Human HEK cells expressing ATPase-dead AFG3L2 E408Q versus uninduced

HEK cells carrying a doxycycline-inducible His-tagged AFG3L2 E408Q were induced with doxycycline or left uninduced with DMSO. The E408Q substitution sits in the Walker B motif and blocks ATP hydrolysis, so the mutant assembles into m-AAA protease complexes but poisons them, acting as a dominant negative against the endogenous protease.

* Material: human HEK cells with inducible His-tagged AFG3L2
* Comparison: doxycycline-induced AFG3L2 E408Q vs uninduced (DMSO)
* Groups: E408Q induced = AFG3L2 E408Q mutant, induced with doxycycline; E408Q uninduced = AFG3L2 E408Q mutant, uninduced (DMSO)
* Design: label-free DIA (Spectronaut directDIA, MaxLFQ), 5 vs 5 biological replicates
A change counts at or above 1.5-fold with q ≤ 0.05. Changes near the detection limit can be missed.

Of 8729 proteins tested, 73 were higher and 115 lower in “E408Q induced” than in “E408Q uninduced”.

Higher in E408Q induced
AFG3L2 (Mitochondrial inner membrane m-AAA protease component AFG3L2) [Q9Y4W6]: 7.3-fold, 5/5 agree, q=3e-10; AKNA (Microtubule organization protein AKNA) [Q7Z591]: 5.9-fold, 5/5 agree, q=0.0002; TRIB3 (Tribbles homolog 3) [Q96RU7]: 4.7-fold, 5/5 agree, q=1e-05; ZNF468 (Zinc finger protein 468) [Q5VIY5]: 4.1-fold, 4/4 agree, q=0.01; ATF4 (Cyclic AMP-dependent transcription factor ATF-4) [P18848]: 3.9-fold, 5/5 agree, q=6e-05; RND2 (Rho-related GTP-binding protein RhoN) [P52198]: 3.9-fold, 5/5 agree, q=0.009; IFRD1 (Interferon-related developmental regulator 1) [O00458]: 3.2-fold, 5/5 agree, q=2e-07; RAPGEF5 (Rap guanine nucleotide exchange factor 5) [Q92565]: 3.1-fold, 2/2 agree, q=0.03; RBMXL1 (RNA binding motif protein, X-linked-like-1) [Q96E39]: 3-fold, 4/4 agree, q=0.02; SLC25A39 (Mitochondrial glutathione transporter SLC25A39) [Q9BZJ4]: 2.9-fold, 5/5 agree, q=0.02; KCNMA1 (Calcium-activated potassium channel subunit alpha-1) [Q12791]: 2.5-fold, 5/5 agree, q=0.0003; SH3BGR (SH3 domain-binding glutamic acid-rich protein) [P55822]: 2.4-fold, 5/5 agree, q=0.004; ZC3H6 (Zinc finger CCCH domain-containing protein 6) [P61129]: 2.3-fold, 5/5 agree, q=0.004; SLC6A9 (Sodium- and chloride-dependent glycine transporter 1) [P48067]: 2.3-fold, 5/5 agree, q=1e-05; LARP6 (La-related protein 6) [Q9BRS8]: 2.2-fold, 5/5 agree, q=2e-05; NUCKS1 (Nuclear ubiquitous casein and cyclin-dependent kinase substrate 1) [Q9H1E3]: 2.2-fold, 5/5 agree, q=0.0005; LTBP3 (Latent-transforming growth factor beta-binding protein 3) [Q9NS15]: 2.2-fold, 5/5 agree, q=0.02; ZNF254 (Zinc finger protein 254) [O75437]: 2.2-fold, 5/5 agree, q=0.05; PTPDC1 (Protein tyrosine phosphatase domain-containing protein 1) [A2A3K4]: 2.1-fold, 5/5 agree, q=0.007; UNC5B (Netrin receptor UNC5B) [Q8IZJ1]: 2.1-fold, 5/5 agree, q=0.0006; CEBPB (CCAAT/enhancer-binding protein beta) [P17676]: 2.1-fold, 5/5 agree, q=0.003; SLC1A4 (Neutral amino acid transporter A) [P43007]: 2-fold, 5/5 agree, q=0.01; SLC6A17 (Sodium-dependent neutral amino acid transporter SLC6A17) [Q9H1V8]: 2-fold, 5/5 agree, q=0.05; AP3B2 (AP-3 complex subunit beta-2) [Q13367]: 2-fold, 5/5 agree, q=2e-05.
SDCBP2 (Syntenin-2) [Q9H190]: 1.9-fold, 5/5 agree, q=0.02; RIOK3 (Serine/threonine-protein kinase RIO3) [O14730]: 1.9-fold, 5/5 agree, q=0.002; ZNF284 (Zinc finger protein 284) [Q2VY69]: 1.9-fold, 5/5 agree, q=0.03; PCK2 (Phosphoenolpyruvate carboxykinase [GTP], mitochondrial) [Q16822]: 1.9-fold, 5/5 agree, q=9e-07; HIRIP3 (HIRA-interacting protein 3) [Q9BW71]: 1.9-fold, 5/5 agree, q=0.0003; CTH (Cystathionine gamma-lyase) [P32929]: 1.8-fold, 5/5 agree, q=0.002; MMADHC (Cobalamin trafficking protein CblD) [Q9H3L0]: 1.8-fold, 5/5 agree, q=0.03; ZBED3 (Zinc finger BED domain-containing protein 3) [Q96IU2]: 1.8-fold, 5/5 agree, q=0.002; SPIN3 (Spindlin-3) [Q5JUX0]: 1.8-fold, 5/5 agree, q=0.02; APLF (Aprataxin and PNK-like factor) [Q8IW19]: 1.8-fold, 5/5 agree, q=0.005; IDUA (Alpha-L-iduronidase) [P35475]: 1.8-fold, 5/5 agree, q=0.01; USP45 (Ubiquitin carboxyl-terminal hydrolase 45) [Q70EL2]: 1.7-fold, 5/5 agree, q=0.01; COLGALT2 (Procollagen galactosyltransferase 2) [Q8IYK4]: 1.7-fold, 5/5 agree, q=0.02; SYNE3 (Nesprin-3) [Q6ZMZ3]: 1.7-fold, 5/5 agree, q=0.0001; MUS81 (Structure-specific endonuclease subunit MUS81) [Q96NY9]: 1.7-fold, 5/5 agree, q=0.0005; PBLD (Phenazine biosynthesis-like domain-containing protein) [P30039]: 1.7-fold, 5/5 agree, q=0.04; TRIM47 (E3 ubiquitin-protein ligase TRIM47) [Q96LD4]: 1.7-fold, 5/5 agree, q=0.003; EMILIN2 (EMILIN-2) [Q9BXX0]: 1.7-fold, 5/5 agree, q=0.009; ASS1 (Argininosuccinate synthase) [P00966]: 1.7-fold, 5/5 agree, q=0.0002; ZXDA (Zinc finger X-linked protein ZXDA) [P98168]: 1.7-fold, 5/5 agree, q=0.04; KDM7A (Lysine-specific demethylase 7A) [Q6ZMT4]: 1.7-fold, 5/5 agree, q=0.008; SDSL (Serine dehydratase-like) [Q96GA7]: 1.7-fold, 5/5 agree, q=0.002; TENM4 (Teneurin-4) [Q6N022]: 1.6-fold, 5/5 agree, q=0.01; BSN (Protein bassoon) [Q9UPA5]: 1.6-fold, 5/5 agree, q=0.03.
KRCC1 (Lysine-rich coiled-coil protein 1) [Q9NPI7]: 1.6-fold, 5/5 agree, q=0.03; ERN1 (Serine/threonine-protein kinase/endoribonuclease IRE1) [O75460]: 1.6-fold, 5/5 agree, q=0.0003; SRSF2 (Serine/arginine-rich splicing factor 2) [Q01130]: 1.6-fold, 5/5 agree, q=0.03; DALRD3 (DALR anticodon-binding domain-containing protein 3) [Q5D0E6]: 1.6-fold, 4/4 agree, q=0.02; SESN2 (Sestrin-2) [P58004]: 1.6-fold, 5/5 agree, q=0.0002; SLC7A1 (High affinity cationic amino acid transporter 1) [P30825]: 1.6-fold, 5/5 agree, q=0.002; CDH7 (Cadherin-7) [Q9ULB5]: 1.6-fold, 5/5 agree, q=0.05; LPIN2 (Phosphatidate phosphatase LPIN2) [Q92539]: 1.6-fold, 5/5 agree, q=0.0002; CUL9 (Cullin-9) [Q8IWT3]: 1.6-fold, 5/5 agree, q=0.006; NIBAN1 (Protein Niban 1) [Q9BZQ8]: 1.6-fold, 5/5 agree, q=0.0002; NBPF10 (NBPF family member NBPF10) [Q6P3W6]: 1.6-fold, 5/5 agree, q=0.003; NDST1 (Bifunctional heparan sulfate N-deacetylase/N-sulfotransferase 1) [P52848]: 1.6-fold, 5/5 agree, q=0.0004; DZIP1L (Cilium assembly protein DZIP1L) [Q8IYY4]: 1.6-fold, 4/4 agree, q=0.05; IRS2 (Insulin receptor substrate 2) [Q9Y4H2]: 1.6-fold, 5/5 agree, q=0.0004; DCTN3 (Dynactin subunit 3) [O75935]: 1.5-fold, 5/5 agree, q=0.05; BACC1 (BPTF-associated chromatin complex component 1) [Q8IXM2]: 1.5-fold, 5/5 agree, q=0.008; ZNF568 (Zinc finger protein 568) [Q3ZCX4]: 1.5-fold, 5/5 agree, q=0.02; SNTB1 (Beta-1-syntrophin) [Q13884]: 1.5-fold, 5/5 agree, q=0.01; ATF3 (Cyclic AMP-dependent transcription factor ATF-3) [P18847]: 1.5-fold, 5/5 agree, q=0.002; PHYKPL (5-phosphohydroxy-L-lysine phospho-lyase) [Q8IUZ5]: 1.5-fold, 5/5 agree, q=0.01; CDK11A (Cyclin-dependent kinase 11A) [Q9UQ88]: 1.5-fold, 5/5 agree, q=0.02; PSPH (Phosphoserine phosphatase) [P78330]: 1.5-fold, 5/5 agree, q=6e-05; FHIT (Bis(5'-adenosyl)-triphosphatase) [P49789]: 1.5-fold, 5/5 agree, q=0.03; RAD54L (DNA repair and recombination protein RAD54-like) [Q92698]: 1.5-fold, 5/5 agree, q=0.03.
COX19 (Cytochrome c oxidase assembly protein COX19) [Q49B96]: 1.5-fold, 5/5 agree, q=0.02.

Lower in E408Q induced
CCNI (Cyclin-I) [Q14094]: 4.2-fold, 2/2 agree, q=0.006; LNX1 (E3 ubiquitin-protein ligase LNX) [Q8TBB1]: 2.7-fold, 3/3 agree, q=0.006; ATP6V1C2 (V-type proton ATPase subunit C 2) [Q8NEY4]: 2.4-fold, 4/4 agree, q=0.009; CCND1 (G1/S-specific cyclin-D1) [P24385]: 2.4-fold, 4/4 agree, q=0.007; CCNF (Cyclin-F) [P41002]: 2.4-fold, 4/4 agree, q=0.04; MYOM2 (Myomesin-2) [P54296]: 2.3-fold, 5/5 agree, q=0.0001; FADS2 (Acyl-CoA 6-desaturase) [O95864]: 2.3-fold, 5/5 agree, q=0.006; RAI2 (Retinoic acid-induced protein 2) [Q9Y5P3]: 2.3-fold, 5/5 agree, q=0.002; NECAB3 (N-terminal EF-hand calcium-binding protein 3) [Q96P71]: 2.2-fold, 4/4 agree, q=0.03; LINGO1 (Leucine-rich repeat and immunoglobulin-like domain-containing nogo receptor-interacting protein 1) [Q96FE5]: 2.2-fold, 5/5 agree, q=0.03; RAD51 (DNA repair protein RAD51 homolog 1) [Q06609]: 2.2-fold, 5/5 agree, q=0.03; FA2H (Fatty acid 2-hydroxylase) [Q7L5A8]: 2.1-fold, 5/5 agree, q=0.007; THAP1 (THAP domain-containing protein 1) [Q9NVV9]: 2-fold, 5/5 agree, q=0.04; LRP10 (Low-density lipoprotein receptor-related protein 10) [Q7Z4F1]: 2-fold, 5/5 agree, q=0.002; HOXB7 (Homeobox protein Hox-B7) [P09629]: 2-fold, 5/5 agree, q=0.02; TGFBR3 (Transforming growth factor beta receptor type 3) [Q03167]: 2-fold, 5/5 agree, q=0.001; CDO1 (Cysteine dioxygenase type 1) [Q16878]: 2-fold, 5/5 agree, q=0.03; SCD (Stearoyl-CoA desaturase) [O00767]: 2-fold, 5/5 agree, q=0.002.
UBE2T (Ubiquitin-conjugating enzyme E2 T) [Q9NPD8]: 1.9-fold, 5/5 agree, q=0.0004; ZNF398 (Zinc finger protein 398) [Q8TD17]: 1.9-fold, 5/5 agree, q=0.02; NDUFS6 (NADH dehydrogenase [ubiquinone] iron-sulfur protein 6, mitochondrial) [O75380]: 1.9-fold, 5/5 agree, q=0.003; BNIP3 (BCL2/adenovirus E1B 19 kDa protein-interacting protein 3) [Q12983]: 1.9-fold, 5/5 agree, q=0.003; KLHL21 (Kelch-like protein 21) [Q9UJP4]: 1.9-fold, 5/5 agree, q=0.01; TET3 (Methylcytosine dioxygenase TET3) [O43151]: 1.8-fold, 5/5 agree, q=0.01; SDC1 (Syndecan-1) [P18827]: 1.8-fold, 5/5 agree, q=0.02; FZD3 (Frizzled-3) [Q9NPG1]: 1.8-fold, 5/5 agree, q=0.04; EGFL7 (Epidermal growth factor-like protein 7) [Q9UHF1]: 1.8-fold, 5/5 agree, q=0.001; FAT4 (Protocadherin Fat 4) [Q6V0I7]: 1.8-fold, 4/4 agree, q=0.03; PPTC7 (Protein phosphatase PTC7 homolog) [Q8NI37]: 1.8-fold, 5/5 agree, q=0.0005; DEPDC7 (DEP domain-containing protein 7) [Q96QD5]: 1.8-fold, 5/5 agree, q=0.01; FAR1 (Fatty acyl-CoA reductase 1) [Q8WVX9]: 1.8-fold, 5/5 agree, q=2e-05; CNTN1 (Contactin-1) [Q12860]: 1.8-fold, 5/5 agree, q=1e-05; COCH (Cochlin) [O43405]: 1.8-fold, 5/5 agree, q=0.0001; SESN3 (Sestrin-3) [P58005]: 1.8-fold, 5/5 agree, q=0.007; MRPL27 (Large ribosomal subunit protein bL27m) [Q9P0M9]: 1.8-fold, 5/5 agree, q=0.005; RAB19 (Ras-related protein Rab-19) [A4D1S5]: 1.8-fold, 5/5 agree, q=0.01.
EFHD1 (EF-hand domain-containing protein D1) [Q9BUP0]: 1.7-fold, 5/5 agree, q=0.003; TMEM248 (Transmembrane protein 248) [Q9NWD8]: 1.7-fold, 5/5 agree, q=0.02; FBXW5 (F-box/WD repeat-containing protein 5) [Q969U6]: 1.7-fold, 5/5 agree, q=0.02; SEC14L1 (SEC14-like protein 1) [Q92503]: 1.7-fold, 5/5 agree, q=0.0006; TNIP2 (TNFAIP3-interacting protein 2) [Q8NFZ5]: 1.7-fold, 5/5 agree, q=0.04; DYRK2 (Dual specificity tyrosine-phosphorylation-regulated kinase 2) [Q92630]: 1.7-fold, 4/4 agree, q=0.04; MRPS14 (Small ribosomal subunit protein uS14m) [O60783]: 1.7-fold, 5/5 agree, q=0.003; KIAA0513 (Uncharacterized protein KIAA0513) [O60268]: 1.7-fold, 5/5 agree, q=0.02; NID2 (Nidogen-2) [Q14112]: 1.7-fold, 5/5 agree, q=0.001; HMGCR (3-hydroxy-3-methylglutaryl-coenzyme A reductase) [P04035]: 1.7-fold, 5/5 agree, q=0.0002; ZDHHC9 (Palmitoyltransferase ZDHHC9) [Q9Y397]: 1.7-fold, 4/4 agree, q=0.04; SPINT2 (Kunitz-type protease inhibitor 2) [O43291]: 1.7-fold, 5/5 agree, q=0.005; CPTP (Ceramide-1-phosphate transfer protein) [Q5TA50]: 1.7-fold, 5/5 agree, q=0.03; HMGCS1 (Hydroxymethylglutaryl-CoA synthase, cytoplasmic) [Q01581]: 1.7-fold, 5/5 agree, q=2e-05; RBIS (Ribosomal biogenesis factor) [Q8N0T1]: 1.7-fold, 5/5 agree, q=0.008; WSB1 (WD repeat and SOCS box-containing protein 1) [Q9Y6I7]: 1.7-fold, 5/5 agree, q=0.01; LDLR (Low-density lipoprotein receptor) [P01130]: 1.7-fold, 5/5 agree, q=0.005; TOB1 (Protein Tob1) [P50616]: 1.7-fold, 5/5 agree, q=0.0007.
NECTIN1 (Nectin-1) [Q15223]: 1.7-fold, 5/5 agree, q=0.0006; SQLE (Squalene monooxygenase) [Q14534]: 1.7-fold, 5/5 agree, q=0.0004; FREM2 (FRAS1-related extracellular matrix protein 2) [Q5SZK8]: 1.7-fold, 5/5 agree, q=0.0008; KDM4C (Lysine-specific demethylase 4C) [Q9H3R0]: 1.7-fold, 5/5 agree, q=0.05; IPP (Actin-binding protein IPP) [Q9Y573]: 1.6-fold, 5/5 agree, q=0.04; ZRANB1 (Ubiquitin thioesterase ZRANB1) [Q9UGI0]: 1.6-fold, 5/5 agree, q=0.01; KLHL15 (Kelch-like protein 15) [Q96M94]: 1.6-fold, 5/5 agree, q=2e-05; TNKS2 (Poly [ADP-ribose] polymerase tankyrase-2) [Q9H2K2]: 1.6-fold, 5/5 agree, q=0.02; TNRC6A (Trinucleotide repeat-containing gene 6A protein) [Q8NDV7]: 1.6-fold, 5/5 agree, q=0.0002; TSPAN9 (Tetraspanin-9) [O75954]: 1.6-fold, 5/5 agree, q=0.002; FAM117A (Protein FAM117A) [Q9C073]: 1.6-fold, 5/5 agree, q=0.05; MRM3 (rRNA methyltransferase 3, mitochondrial) [Q9HC36]: 1.6-fold, 5/5 agree, q=0.0002; KLHL41 (Kelch-like protein 41) [O60662]: 1.6-fold, 5/5 agree, q=0.006; ADCY3 (Adenylate cyclase type 3) [O60266]: 1.6-fold, 5/5 agree, q=0.02; AMER1 (APC membrane recruitment protein 1) [Q5JTC6]: 1.6-fold, 5/5 agree, q=0.04; LAMA1 (Laminin subunit alpha-1) [P25391]: 1.6-fold, 5/5 agree, q=0.002; MKNK2 (MAP kinase-interacting serine/threonine-protein kinase 2) [Q9HBH9]: 1.6-fold, 5/5 agree, q=0.02; MANSC1 (MANSC domain-containing protein 1) [Q9H8J5]: 1.6-fold, 5/5 agree, q=0.02.
NELL2 (Protein kinase C-binding protein NELL2) [Q99435]: 1.6-fold, 5/5 agree, q=0.03; TPRN (Taperin) [Q4KMQ1]: 1.6-fold, 5/5 agree, q=0.0007; SYT7 (Synaptotagmin-7) [O43581]: 1.6-fold, 5/5 agree, q=0.04; SIL1 (Nucleotide exchange factor SIL1) [Q9H173]: 1.6-fold, 5/5 agree, q=0.0006; FBXL14 (F-box/LRR-repeat protein 14) [Q8N1E6]: 1.6-fold, 5/5 agree, q=0.0004; BUD23 (18S rRNA (guanine-N(7))-methyltransferase) [O43709]: 1.6-fold, 5/5 agree, q=0.005; MNS1 (Meiosis-specific nuclear structural protein 1) [Q8NEH6]: 1.6-fold, 5/5 agree, q=0.03; GREB1L (GREB1-like protein) [Q9C091]: 1.6-fold, 5/5 agree, q=0.002; LAMA4 (Laminin subunit alpha-4) [Q16363]: 1.6-fold, 5/5 agree, q=0.0003; MRPL43 (Large ribosomal subunit protein mL43) [Q8N983]: 1.6-fold, 5/5 agree, q=0.02; GCNT1 (Beta-1,3-galactosyl-O-glycosyl-glycoprotein beta-1,6-N-acetylglucosaminyltransferase) [Q02742]: 1.6-fold, 5/5 agree, q=0.01; MRPS6 (Small ribosomal subunit protein bS6m) [P82932]: 1.6-fold, 5/5 agree, q=0.02; CCDC85C (Coiled-coil domain-containing protein 85C) [A6NKD9]: 1.6-fold, 5/5 agree, q=0.005; MYORG (Myogenesis-regulating glycosidase) [Q6NSJ0]: 1.6-fold, 5/5 agree, q=0.03; ZER1 (Protein zer-1 homolog) [Q7Z7L7]: 1.6-fold, 5/5 agree, q=0.02; LRP11 (Low-density lipoprotein receptor-related protein 11) [Q86VZ4]: 1.6-fold, 5/5 agree, q=0.02; TCIRG1 (V-type proton ATPase 116 kDa subunit a 3) [Q13488]: 1.6-fold, 5/5 agree, q=0.04; NID1 (Nidogen-1) [P14543]: 1.6-fold, 5/5 agree, q=0.0001.
MRPL18 (Large ribosomal subunit protein uL18m) [Q9H0U6]: 1.6-fold, 5/5 agree, q=0.006; TSPYL4 (Testis-specific Y-encoded-like protein 4) [Q9UJ04]: 1.5-fold, 5/5 agree, q=0.02; SNX10 (Sorting nexin-10) [Q9Y5X0]: 1.5-fold, 5/5 agree, q=0.02; TOB2 (Protein Tob2) [Q14106]: 1.5-fold, 5/5 agree, q=0.01; DIXDC1 (Dixin) [Q155Q3]: 1.5-fold, 5/5 agree, q=0.03; TOX2 (TOX high mobility group box family member 2) [Q96NM4]: 1.5-fold, 5/5 agree, q=0.04; FAM135A (Protein FAM135A) [Q9P2D6]: 1.5-fold, 5/5 agree, q=0.003; ABHD8 (Protein ABHD8) [Q96I13]: 1.5-fold, 5/5 agree, q=0.04; FDFT1 (Squalene synthase) [P37268]: 1.5-fold, 5/5 agree, q=0.0002; N4BP3 (NEDD4-binding protein 3) [O15049]: 1.5-fold, 5/5 agree, q=0.03; TRIM44 (Tripartite motif-containing protein 44) [Q96DX7]: 1.5-fold, 5/5 agree, q=0.002; MAX (Protein max) [P61244]: 1.5-fold, 5/5 agree, q=0.02; MRPL2 (Large ribosomal subunit protein uL2m) [Q5T653]: 1.5-fold, 5/5 agree, q=0.0009; MRPL40 (Large ribosomal subunit protein mL40) [Q9NQ50]: 1.5-fold, 5/5 agree, q=0.04; GAS6 (Growth arrest-specific protein 6) [Q14393]: 1.5-fold, 5/5 agree, q=0.009; TTC17 (Tetratricopeptide repeat protein 17) [Q96AE7]: 1.5-fold, 5/5 agree, q=0.008; HABP4 (Intracellular hyaluronan-binding protein 4) [Q5JVS0]: 1.5-fold, 5/5 agree, q=0.004; TSG101 (Tumor susceptibility gene 101 protein) [Q99816]: 1.5-fold, 5/5 agree, q=0.03.
SAPCD2 (Suppressor APC domain-containing protein 2) [Q86UD0]: 1.5-fold, 5/5 agree, q=0.0004; ITM2B (Integral membrane protein 2B) [Q9Y287]: 1.5-fold, 5/5 agree, q=0.009; SKI (Ski oncogene) [P12755]: 1.5-fold, 5/5 agree, q=0.0008; GRN (Progranulin) [P28799]: 1.5-fold, 5/5 agree, q=0.002; ENTPD7 (Ectonucleoside triphosphate diphosphohydrolase 7) [Q9NQZ7]: 1.5-fold, 5/5 agree, q=0.05; MRPL41 (Large ribosomal subunit protein mL41) [Q8IXM3]: 1.5-fold, 5/5 agree, q=0.03; CR2 (Complement receptor type 2) [P20023]: 1.5-fold, 4/4 agree, q=0.04.

The rising proteins point to the integrated stress response: ATF4 and its targets TRIB3, CEBPB, SESN2, PCK2 and amino acid transporters SLC1A4 and SLC6A9 go up, a typical reaction to mitochondrial proteostasis failure. Falling proteins include cyclin D1 and the lipid desaturases SCD and FADS2.